# Proteins in digitonin-solubilized mitochondria from human HEK293T cells (scramble control) [1-205 of 2870]

Mitochondria were isolated from SILAC-labelled human HEK293T cells carrying a scramble control construct and solubilized with digitonin. The native complexes were separated by blue native gel electrophoresis, and each lane was cut into slices that were analysed by mass spectrometry. Abundance here is summed over the gel slices, so it reflects the overall protein content of the preparation.

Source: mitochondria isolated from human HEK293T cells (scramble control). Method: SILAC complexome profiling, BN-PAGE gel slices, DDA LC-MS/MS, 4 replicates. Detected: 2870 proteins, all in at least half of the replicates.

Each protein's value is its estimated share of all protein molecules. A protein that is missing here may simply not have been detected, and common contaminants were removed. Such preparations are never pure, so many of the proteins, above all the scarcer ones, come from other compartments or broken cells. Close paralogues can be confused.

60 kDa heat shock protein, mitochondrial (HSPD1) [P10809]: 32000 ppm, known location: mitochondrion; ATP synthase F(1) complex subunit beta, mitochondrial (ATP5F1B) [P06576]: 26000 ppm, known location: mitochondrion; ADP/ATP translocase 2 (SLC25A5) [P05141]: 20000 ppm, known location: mitochondrion and membrane; Voltage dependent anion channel 2 (VDAC2) [A0A0A0MR02]: 19000 ppm; Malate dehydrogenase, mitochondrial (MDH2) [P40926]: 17000 ppm, known location: mitochondrion; ATP synthase F(1) complex subunit alpha, mitochondrial (ATP5F1A) [P25705]: 17000 ppm, known location: mitochondrion and cell membrane; Non-selective voltage-gated ion channel VDAC1 (VDAC1) [P21796]: 17000 ppm, known location: mitochondrion and cell membrane; Prohibitin 1 (PHB1) [P35232]: 12000 ppm, known location: mitochondrion and nucleus; Ornithine aminotransferase, mitochondrial (OAT) [P04181]: 12000 ppm, known location: mitochondrion; 10 kDa heat shock protein, mitochondrial (HSPE1) [P61604]: 11000 ppm, known location: mitochondrion; 3-hydroxyacyl-CoA dehydrogenase type-2 (HSD17B10) [Q99714]: 11000 ppm, known location: mitochondrion; Thioredoxin-dependent peroxide reductase, mitochondrial (PRDX3) [P30048]: 10000 ppm, known location: mitochondrion and cytoplasm; Non-selective voltage-gated ion channel VDAC3 (VDAC3) [Q9Y277]: 9200 ppm, known location: mitochondrion and membrane; Stress-70 protein, mitochondrial (HSPA9) [D6RCD7]: 8900 ppm; Prohibitin-2 (PHB2) [Q99623]: 8500 ppm, known location: mitochondrion and cytoplasm; Citrate synthase, mitochondrial (CS) [O75390]: 7600 ppm, known location: mitochondrion; Cytochrome c (CYCS) [C9JFR7]: 7400 ppm.
Mitochondrial import receptor subunit TOM40 homolog (TOMM40) [O96008]: 7000 ppm, known location: mitochondrion; Endoplasmic reticulum chaperone BiP (HSPA5) [P11021]: 6600 ppm, known location: endoplasmic reticulum and melanosome; Adenylate kinase 2, mitochondrial (AK2) [F8W1A4]: 6600 ppm; Protein disulfide-isomerase A6 (PDIA6) [Q15084]: 6500 ppm, known location: endoplasmic reticulum and cell membrane; ATP synthase peripheral stalk subunit OSCP, mitochondrial (ATP5PO) [P48047]: 6400 ppm, known location: mitochondrion; ATP synthase F(1) complex subunit gamma, mitochondrial (ATP5F1C) [P36542]: 5700 ppm, known location: mitochondrion; Solute carrier family 25 member 3 (SLC25A3) [Q00325]: 5500 ppm, known location: mitochondrion; Single-stranded DNA-binding protein, mitochondrial (SSBP1) [Q04837]: 5300 ppm, known location: mitochondrion; Leucine-rich repeat-containing protein 59 (LRRC59) [Q96AG4]: 5100 ppm, known location: microsome membrane and endoplasmic reticulum; ATP synthase F(0) complex subunit k, mitochondrial (ATP5MK) [Q96IX5]: 5000 ppm, known location: mitochondrion; ATP synthase F(0) complex subunit a (MT-ATP6) [P00846]: 5000 ppm, known location: mitochondrion; Elongation factor Tu, mitochondrial (TUFM) [P49411]: 5000 ppm, known location: mitochondrion; Mitochondrial import receptor subunit TOM20 homolog (TOMM20) [Q15388]: 5000 ppm, known location: mitochondrion; Stomatin-like protein 2, mitochondrial (STOML2) [Q9UJZ1]: 4800 ppm, known location: cell membrane and mitochondrion; ADP/ATP translocase 3 (SLC25A6) [P12236]: 4700 ppm, known location: mitochondrion and membrane; ATP synthase peripheral stalk subunit d, mitochondrial (ATP5PD) [O75947]: 4700 ppm, known location: mitochondrion; Mitochondrial import receptor subunit TOM22 homolog (TOMM22) [Q9NS69]: 4700 ppm, known location: mitochondrion.
Mitochondrial 2-oxoglutarate/malate carrier protein (SLC25A11) [Q02978]: 4700 ppm, known location: mitochondrion; Cytochrome b5 type B (CYB5B) [D6RFH4]: 4600 ppm; Protein disulfide-isomerase A3 (PDIA3) [P30101]: 4300 ppm, known location: endoplasmic reticulum and melanosome; Apoptosis-inducing factor 1, mitochondrial (AIFM1) [O95831]: 4300 ppm, known location: mitochondrion and cytoplasm; Heat shock protein 75 kDa, mitochondrial (TRAP1) [Q12931]: 4200 ppm, known location: mitochondrion; Dolichyl-diphosphooligosaccharide--protein glycosyltransferase subunit 2 (RPN2) [P04844]: 4200 ppm, known location: endoplasmic reticulum; Serine hydroxymethyltransferase, mitochondrial (SHMT2) [P34897]: 4100 ppm, known location: mitochondrion and cytoplasm; Glyceraldehyde-3-phosphate dehydrogenase (GAPDH) [P04406]: 4100 ppm, known location: cytoplasm and cytosol; Heat shock protein 90 beta family member 1 (HSP90B1) [A0A7P0TAE1]: 4100 ppm; ATP synthase F(0) complex subunit g, mitochondrial (ATP5MG) [O75964]: 4100 ppm, known location: mitochondrion; Cytochrome b-c1 complex subunit 2, mitochondrial (UQCRC2) [P22695]: 4100 ppm, known location: mitochondrion; Sideroflexin-1 (SFXN1) [Q9H9B4]: 4000 ppm, known location: mitochondrion; Cytochrome c oxidase subunit 2 (MT-CO2) [P00403]: 3900 ppm, known location: mitochondrion; Peroxiredoxin-4 (PRDX4) [Q13162]: 3900 ppm, known location: cytoplasm and endoplasmic reticulum; Calreticulin (CALR) [P27797]: 3800 ppm, known location: endoplasmic reticulum and cytoplasm; Leucine-rich PPR motif-containing protein, mitochondrial (LRPPRC) [P42704]: 3800 ppm, known location: mitochondrion and nucleus; Enoyl-CoA hydratase, mitochondrial (ECHS1) [P30084]: 3700 ppm, known location: mitochondrion.
Trifunctional enzyme subunit beta, mitochondrial (HADHB) [P55084]: 3600 ppm, known location: mitochondrion and endoplasmic reticulum; Ubiquitin-ribosomal protein eS31 fusion protein (RPS27A) [P62979]: 3500 ppm, known location: cytoplasm and nucleus; Neutral alpha-glucosidase AB (GANAB) [Q14697]: 3500 ppm, known location: endoplasmic reticulum and Golgi; Mitochondrial carrier homolog 2 (MTCH2) [Q9Y6C9]: 3400 ppm, known location: mitochondrion; Superoxide dismutase [Mn], mitochondrial (SOD2) [P04179]: 3400 ppm, known location: mitochondrion; Calnexin (CANX) [P27824]: 3400 ppm, known location: endoplasmic reticulum and mitochondrion; Elongation factor 1-alpha (EEF1A1) [A0A7I2V659]: 3400 ppm; Ras-related protein Rab-7a (RAB7A) [P51149]: 3400 ppm, known location: cytoplasmic vesicle and phagosome membrane; Trifunctional enzyme subunit alpha, mitochondrial (HADHA) [P40939]: 3400 ppm, known location: mitochondrion; Complement component 1 Q subcomponent-binding protein, mitochondrial (C1QBP) [Q07021]: 3400 ppm, known location: mitochondrion and nucleus; Glutathione S-transferase 3, mitochondrial (MGST3) [O14880]: 3300 ppm, known location: mitochondrion; Cytochrome b-c1 complex subunit 1, mitochondrial (UQCRC1) [P31930]: 3300 ppm, known location: mitochondrion; Peptidyl-prolyl cis-trans isomerase A (PPIA) [P62937]: 3200 ppm, known location: cytoplasm and secreted; Delta-1-pyrroline-5-carboxylate synthase (ALDH18A1) [P54886]: 3100 ppm, known location: mitochondrion; Sodium/potassium-transporting ATPase subunit beta-3 (ATP1B3) [P54709]: 3100 ppm, known location: apical cell membrane and basolateral cell membrane; ATP synthase peripheral stalk subunit b, mitochondrial (ATP5PB) [P24539]: 3100 ppm, known location: mitochondrion; Cytochrome c oxidase subunit 7A2 (COX7A2) [H0UI06]: 3000 ppm.
Cytochrome c oxidase subunit 4 isoform 1, mitochondrial (COX4I1) [P13073]: 2900 ppm, known location: mitochondrion; Membrane-associated progesterone receptor component 1 (PGRMC1) [O00264]: 2800 ppm, known location: microsome membrane and smooth endoplasmic reticulum membrane; Succinate dehydrogenase [ubiquinone] flavoprotein subunit, mitochondrial (SDHA) [P31040]: 2800 ppm, known location: mitochondrion; Translocon-associated protein subunit delta (SSR4) [P51571]: 2800 ppm, known location: endoplasmic reticulum; Dolichyl-diphosphooligosaccharide--protein glycosyltransferase subunit 1 (RPN1) [P04843]: 2800 ppm, known location: endoplasmic reticulum and melanosome; Transmembrane protein 14C (TMEM14C) [Q9P0S9]: 2800 ppm, known location: mitochondrion; Very-long-chain (3R)-3-hydroxyacyl-CoA dehydratase 3 (HACD3) [Q9P035]: 2800 ppm, known location: endoplasmic reticulum; Actin gamma 1 (ACTG1) [I3L4N8]: 2700 ppm; Peptidyl-prolyl cis-trans isomerase (PPIB) [A0A7P0Z497]: 2700 ppm; TMEM256-PLSCR3 readthrough (NMD candidate) (TMEM256-PLSCR3) [K7ERE1]: 2700 ppm; Electron transfer flavoprotein subunit alpha, mitochondrial (ETFA) [P13804]: 2700 ppm, known location: mitochondrion; Cytochrome b-c1 complex subunit 9 (UQCR10) [Q9UDW1]: 2600 ppm, known location: mitochondrion; Dolichyl-diphosphooligosaccharide--protein glycosyltransferase 48 kDa subunit (DDOST) [A0A0C4DGS1]: 2600 ppm; Acetyl-CoA acetyltransferase, mitochondrial (ACAT1) [P24752]: 2600 ppm, known location: mitochondrion; Sodium/potassium-transporting ATPase subunit alpha-1 (ATP1A1) [P05023]: 2600 ppm, known location: cell membrane and basolateral cell membrane; Dihydrolipoyl dehydrogenase, mitochondrial (DLD) [P09622]: 2600 ppm, known location: mitochondrion and nucleus; Medium-chain specific acyl-CoA dehydrogenase, mitochondrial (ACADM) [P11310]: 2500 ppm, known location: mitochondrion.
Electrogenic aspartate/glutamate antiporter SLC25A13, mitochondrial (SLC25A13) [Q9UJS0]: 2500 ppm, known location: mitochondrion; NADH-cytochrome b5 reductase 3 (CYB5R3) [P00387]: 2500 ppm, known location: endoplasmic reticulum and mitochondrion; Ras-related protein Rab-5C (RAB5C) [P51148]: 2400 ppm, known location: cell membrane and early endosome membrane; HIG1 domain family member 1A, mitochondrial (HIGD1A) [Q9Y241]: 2400 ppm, known location: mitochondrion; ATP synthase F(1) complex subunit delta, mitochondrial (ATP5F1D) [P30049]: 2400 ppm, known location: mitochondrion; CD81 molecule (CD81) [E9PJK1]: 2300 ppm; Acylglycerol kinase, mitochondrial (AGK) [Q53H12]: 2300 ppm, known location: mitochondrion; NADH dehydrogenase [ubiquinone] iron-sulfur protein 3, mitochondrial (NDUFS3) [O75489]: 2300 ppm, known location: mitochondrion; Mitochondrial import inner membrane translocase subunit TIM50 (TIMM50) [Q3ZCQ8]: 2200 ppm, known location: mitochondrion and nucleus; MICOS complex subunit MIC60 (IMMT) [Q16891]: 2100 ppm, known location: mitochondrion; Protein disulfide-isomerase (P4HB) [P07237]: 2100 ppm, known location: endoplasmic reticulum and melanosome; Serpin H1 (SERPINH1) [P50454]: 2100 ppm, known location: endoplasmic reticulum; GrpE protein homolog 1, mitochondrial (GRPEL1) [Q9HAV7]: 2100 ppm, known location: mitochondrion; Isocitrate dehydrogenase [NAD] subunit alpha, mitochondrial (IDH3A) [P50213]: 2100 ppm, known location: mitochondrion; Neutral amino acid transporter B(0) (SLC1A5) [Q15758]: 2100 ppm, known location: cell membrane and melanosome; Dolichyl-diphosphooligosaccharide--protein glycosyltransferase subunit DAD1 (DAD1) [F5GXX5]: 2000 ppm; Hydroxyacyl-coenzyme A dehydrogenase, mitochondrial (HADH) [Q16836]: 2000 ppm, known location: mitochondrion.
NADH dehydrogenase [ubiquinone] 1 alpha subcomplex subunit 5 (NDUFA5) [Q16718]: 2000 ppm, known location: mitochondrion; Pyruvate dehydrogenase E1 component subunit beta, mitochondrial (PDHB) [P11177]: 2000 ppm, known location: mitochondrion; Electron transfer flavoprotein subunit beta (ETFB) [P38117]: 1900 ppm, known location: mitochondrion; Cytochrome c1, heme protein, mitochondrial (CYC1) [P08574]: 1900 ppm, known location: mitochondrion; ATPase family AAA domain-containing protein 3B (ATAD3B) [Q5T9A4]: 1900 ppm, known location: mitochondrion; NADH dehydrogenase [ubiquinone] 1 alpha subcomplex subunit 13 (NDUFA13) [Q9P0J0]: 1900 ppm, known location: mitochondrion and nucleus; Aldehyde dehydrogenase, mitochondrial (ALDH2) [P05091]: 1900 ppm, known location: mitochondrion; Fumarate hydratase, mitochondrial (FH) [P07954]: 1900 ppm, known location: mitochondrion and cytoplasm; Cofilin-1 (CFL1) [P23528]: 1900 ppm, known location: nucleus and cytoplasm; Family with sequence similarity 162 member A (FAM162A) [F8W7Q4]: 1900 ppm; Cytochrome b-c1 complex subunit Rieske, mitochondrial (UQCRFS1) [P47985]: 1800 ppm, known location: mitochondrion; Pyruvate kinase PKM (PKM) [P14618]: 1700 ppm, known location: cytoplasm and nucleus; Mitochondrial proton/calcium exchanger protein (LETM1) [O95202]: 1700 ppm, known location: mitochondrion; Aconitase 2 (ACO2) [A2A274]: 1700 ppm; Tubulin alpha-1B chain (TUBA1B) [P68363]: 1700 ppm, known location: cytoplasm and cytoskeleton; EBP cholestenol delta-isomerase (EBP) [C9J719]: 1700 ppm; Elongation factor 2 (EEF2) [P13639]: 1700 ppm, known location: cytoplasm and nucleus.
Peroxiredoxin-5, mitochondrial (PRDX5) [P30044]: 1700 ppm, known location: mitochondrion and cytoplasm; Protein disulfide-isomerase A4 (PDIA4) [P13667]: 1700 ppm, known location: endoplasmic reticulum and melanosome; Metaxin-2 (MTX2) [O75431]: 1600 ppm, known location: mitochondrion; Succinate dehydrogenase [ubiquinone] iron-sulfur subunit, mitochondrial (SDHB) [P21912]: 1600 ppm, known location: mitochondrion; HIG1 domain family member 2A, mitochondrial (HIGD2A) [Q9BW72]: 1600 ppm, known location: mitochondrion; Palmitoyl-protein thioesterase ABHD10, mitochondrial (ABHD10) [Q9NUJ1]: 1600 ppm, known location: mitochondrion; Ras-related protein Rab-10 (RAB10) [P61026]: 1600 ppm, known location: cytoplasmic vesicle membrane and Golgi; Ras-related protein Rap-1b (RAP1B) [P61224]: 1500 ppm, known location: cell membrane and cytoplasm; Aldehyde dehydrogenase X, mitochondrial (ALDH1B1) [P30837]: 1500 ppm, known location: mitochondrion; Amino acid transporter heavy chain SLC3A2 (SLC3A2) [P08195]: 1500 ppm, known location: apical cell membrane and cell membrane; Lon protease homolog, mitochondrial (LONP1) [K7EKE6]: 1500 ppm; Peroxiredoxin-1 (PRDX1) [Q06830]: 1500 ppm, known location: cytoplasm and melanosome; Endoplasmic reticulum resident protein 29 (ERP29) [P30040]: 1500 ppm, known location: endoplasmic reticulum and melanosome; Pyruvate dehydrogenase E1 component subunit alpha (PDHA1) [Q5JPU2]: 1500 ppm; cDNA FLJ60124, highly similar to Mitochondrial dicarboxylate carrier (B4DLN1): 1500 ppm; Glutamate dehydrogenase 1, mitochondrial (GLUD1) [P00367]: 1500 ppm, known location: mitochondrion and endoplasmic reticulum; NADH dehydrogenase [ubiquinone] iron-sulfur protein 2, mitochondrial (NDUFS2) [O75306]: 1500 ppm, known location: mitochondrion.
MICOS complex subunit MIC13 (MICOS13) [A0A140TA86]: 1500 ppm; Large ribosomal subunit protein eL38 (RPL38) [P63173]: 1400 ppm, known location: cytoplasm; Mitochondrial import receptor subunit TOM70 (TOMM70) [O94826]: 1400 ppm, known location: mitochondrion; Very-long-chain 3-oxoacyl-CoA reductase (HSD17B12) [Q53GQ0]: 1400 ppm, known location: endoplasmic reticulum; methenyltetrahydrofolate cyclohydrolase (MTHFD2) [A0A7I2V2U6]: 1400 ppm; Isoleucine--tRNA ligase, mitochondrial (IARS2) [Q9NSE4]: 1300 ppm, known location: mitochondrion; Eukaryotic translation initiation factor 5A-1 (EIF5A) [P63241]: 1300 ppm, known location: cytoplasm and nucleus; Hypoxia up-regulated protein 1 (HYOU1) [Q9Y4L1]: 1300 ppm, known location: endoplasmic reticulum; Cytochrome c oxidase subunit NDUFA4 (NDUFA4) [O00483]: 1300 ppm, known location: mitochondrion; Transmembrane protein 33 (TMEM33) [P57088]: 1300 ppm, known location: endoplasmic reticulum and melanosome; Hexokinase-1 (HK1) [P19367]: 1300 ppm, known location: mitochondrion and cytoplasm; Small ribosomal subunit protein uS17m (MRPS17) [Q9Y2R5]: 1200 ppm, known location: mitochondrion; Cytochrome c oxidase assembly protein COX16 homolog, mitochondrial (SYNJ2BP-COX16) [A0A087X1F5]: 1200 ppm; Sorting and assembly machinery component 50 homolog (SAMM50) [Q9Y512]: 1200 ppm, known location: mitochondrion and cytoplasm; Enoyl-CoA delta isomerase 1, mitochondrial (ECI1) [P42126]: 1200 ppm, known location: mitochondrion; Cytochrome c oxidase subunit 5A, mitochondrial (COX5A) [P20674]: 1200 ppm, known location: mitochondrion; Complex III assembly factor LYRM7 (LYRM7) [Q5U5X0]: 1200 ppm, known location: mitochondrion.
Small ribosomal subunit protein mS29 (DAP3) [P51398]: 1200 ppm, known location: mitochondrion; Acyl-coenzyme A thioesterase 13 (ACOT13) [Q9NPJ3]: 1200 ppm, known location: cytoplasm and cytosol; Heat shock cognate 71 kDa protein (HSPA8) [P11142]: 1200 ppm, known location: cytoplasm and melanosome; Ras-related protein Rab-2A (RAB2A) [P61019]: 1200 ppm, known location: endoplasmic reticulum and melanosome; Aspartate aminotransferase, mitochondrial (GOT2) [P00505]: 1200 ppm, known location: mitochondrion and cell membrane; SRA stem-loop-interacting RNA-binding protein, mitochondrial (SLIRP) [Q9GZT3]: 1200 ppm, known location: mitochondrion and nucleus; Delta(3,5)-Delta(2,4)-dienoyl-CoA isomerase, mitochondrial (ECH1) [Q13011]: 1100 ppm, known location: mitochondrion and peroxisome; Sarcoplasmic/endoplasmic reticulum calcium ATPase 2 (ATP2A2) [P16615]: 1100 ppm, known location: endoplasmic reticulum and sarcoplasmic reticulum membrane; Serine/threonine-protein phosphatase PGAM5, mitochondrial (PGAM5) [Q96HS1]: 1100 ppm, known location: mitochondrion; Pyrroline-5-carboxylate reductase 2 (PYCR2) [Q96C36]: 1100 ppm, known location: cytoplasm and mitochondrion; Surfeit locus protein 4 (SURF4) [Q5T8U5]: 1100 ppm; Putative ribosomal protein eL39-like 5 (RPL39P5) [Q59GN2]: 1100 ppm; SLC35A4 upstream open reading frame protein (SLC35A4) [L0R6Q1]: 1100 ppm, known location: mitochondrion; Mitochondrial ribosomal protein S34 (MRPS34) [C9JJ19]: 1100 ppm; Mitochondrial import inner membrane translocase subunit Tim23 (TIMM23) [O14925]: 1100 ppm, known location: mitochondrion; Heat shock protein HSP 90-beta (HSP90AB1) [P08238]: 1100 ppm, known location: cytoplasm and melanosome; Macrophage migration inhibitory factor (MIF) [P14174]: 1100 ppm, known location: secreted and cytoplasm.
Transforming protein RhoA (RHOA) [P61586]: 1100 ppm, known location: cell membrane and cytoplasm; Dihydrolipoyllysine-residue succinyltransferase component of 2-oxoglutarate dehydrogenase complex, mitochondrial (DLST) [P36957]: 1100 ppm, known location: mitochondrion and nucleus; Mitochondrial import inner membrane translocase subunit TIM44 (TIMM44) [O43615]: 1100 ppm, known location: mitochondrion; Tubulin beta-4B chain (TUBB4B) [P68371]: 1100 ppm, known location: cytoplasm and cytoskeleton; Mitochondrial ribosomal protein S7 (MRPS7) [J3QLS3]: 1100 ppm; Short/branched chain specific acyl-CoA dehydrogenase, mitochondrial (ACADSB) [P45954]: 1000 ppm, known location: mitochondrion; Thioredoxin domain-containing protein 5 (TXNDC5) [Q8NBS9]: 1000 ppm, known location: endoplasmic reticulum; Transmembrane emp24 domain-containing protein 10 (TMED10) [P49755]: 1000 ppm, known location: endoplasmic reticulum and Golgi; Creatine kinase B-type (CKB) [P12277]: 1000 ppm, known location: cytoplasm and cytosol; Monocarboxylate transporter 1 (SLC16A1) [P53985]: 1000 ppm, known location: cell membrane and basolateral cell membrane; Large ribosomal subunit protein eL22 (RPL22) [P35268]: 1000 ppm, known location: cytoplasm; Guanine nucleotide-binding protein G(I)/G(S)/G(T) subunit beta-1 (GNB1) [P62873]: 1000 ppm; ATP synthase F(0) complex subunit e, mitochondrial (ATP5ME) [P56385]: 1000 ppm, known location: mitochondrion; Elongation factor Ts, mitochondrial (TSFM) [P43897]: 1000 ppm, known location: mitochondrion; Mitochondrial ribosomal protein S22 (MRPS22) [A0A7P0MKV3]: 1000 ppm; Large ribosomal subunit protein uL4m (MRPL4) [Q9BYD3]: 1000 ppm, known location: mitochondrion; Translocon-associated protein subunit alpha (SSR1) [C9J3L8]: 980 ppm.
Mitochondrial ribosomal protein S27 (MRPS27) [A0A8Q3WKZ8]: 980 ppm; Thioredoxin-related transmembrane protein 1 (TMX1) [Q9H3N1]: 970 ppm, known location: endoplasmic reticulum and mitochondrion; Small ribosomal subunit protein mS25 (MRPS25) [P82663]: 960 ppm, known location: mitochondrion; Ras-related protein Rab-6A (RAB6A) [P20340]: 960 ppm, known location: Golgi and cytoplasmic vesicle; Peptidyl-prolyl cis-trans isomerase F, mitochondrial (PPIF) [P30405]: 950 ppm, known location: mitochondrion; Glucosidase 2 subunit beta (PRKCSH) [P14314]: 950 ppm, known location: endoplasmic reticulum; Catechol O-methyltransferase (COMT) [P21964]: 950 ppm, known location: cytoplasm and cell membrane; Large ribosomal subunit protein uL29 (RPL35) [P42766]: 940 ppm, known location: cytoplasm; aminoacyl-tRNA hydrolase (PTRH2) [J3KQ48]: 940 ppm; NADH-ubiquinone oxidoreductase 75 kDa subunit, mitochondrial (NDUFS1) [P28331]: 940 ppm, known location: mitochondrion; Isocitrate dehydrogenase (IDH3B) [A0A087WZN1]: 940 ppm; ADP-ribosylation factor 1 (ARF1) [P84077]: 930 ppm, known location: Golgi and synapse; Succinate dehydrogenase cytochrome b560 subunit, mitochondrial (SDHC) [Q99643]: 930 ppm, known location: mitochondrion; Mitochondrial-processing peptidase subunit beta (PMPCB) [O75439]: 930 ppm, known location: mitochondrion; Small ribosomal subunit protein eS8 (RPS8) [P62241]: 920 ppm, known location: cytoplasm and membrane; NAD(P) transhydrogenase, mitochondrial (NNT) [Q13423]: 920 ppm, known location: mitochondrion; CDGSH iron-sulfur domain-containing protein 2 (CISD2) [Q8N5K1]: 920 ppm, known location: endoplasmic reticulum and mitochondrion.
Glutaminase kidney isoform, mitochondrial (GLS) [O94925]: 910 ppm, known location: mitochondrion and cytoplasm.

The most abundant proteins are typical mitochondrial components: the chaperonin HSP60 with its partner HSP10, ATP synthase subunits, the ADP/ATP carrier, VDACs, prohibitins and matrix enzymes such as malate dehydrogenase and citrate synthase. Endoplasmic reticulum proteins such as BiP, calreticulin, PDIA6, PDIA3 and ribophorin II also rank high, which is usual for crude mitochondrial isolates that carry along ER membranes.